Title: CE 26:1

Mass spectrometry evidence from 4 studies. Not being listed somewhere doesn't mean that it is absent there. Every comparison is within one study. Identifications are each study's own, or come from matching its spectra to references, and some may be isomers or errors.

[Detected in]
- 22Rv1 cells (Homo sapiens) | 1 study
- HEK293T cells (Homo sapiens) | 1 study
- MIA PaCa-2 cells (Homo sapiens) | 1 study
- adrenal gland (Mus musculus) | 1 study
- ear skin (Mus musculus) | 1 study
- testis (Mus musculus) | 1 study